== Os04g0434900 protein (Os04g0434900), Oryza sativa ==

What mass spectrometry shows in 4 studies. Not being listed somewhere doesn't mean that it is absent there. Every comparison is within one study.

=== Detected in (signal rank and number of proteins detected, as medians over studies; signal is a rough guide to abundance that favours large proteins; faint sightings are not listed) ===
- leaf; rank 3400 of 6800 (2 studies, 3300 to 3600)
- seedling; rank 2700 of 4200 (1 study)
- shoot (Oryza sativa with Rhizoctonia solani); rank 2800 of 4300 (1 study)
- shoot; rank 2900 of 4300 (1 study)